At5g53650 – Transmembrane protein, Arabidopsis thaliana [AT5G53650]

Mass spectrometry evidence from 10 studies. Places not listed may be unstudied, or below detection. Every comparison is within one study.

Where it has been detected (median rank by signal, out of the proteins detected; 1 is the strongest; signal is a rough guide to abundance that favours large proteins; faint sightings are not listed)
  dry seed  no. 470 of 2800 (1 study)
  cell suspension culture  no. 1400 of 4800 (1 study)
  cultured cells  no. 1600 of 3100 (2 studies, 1100 to 2000)
  whole plant  no. 2100 of 4500 (2 studies, 1900 to 2400)
  root  no. 3700 of 7100 (2 studies, 2600 to 4800)

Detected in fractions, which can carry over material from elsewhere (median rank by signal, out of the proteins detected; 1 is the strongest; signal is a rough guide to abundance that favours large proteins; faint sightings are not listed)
  pollen, mitochondria  no. 110 of 880 (1 study)
  root, plasma membrane  no. 700 of 4800 (1 study)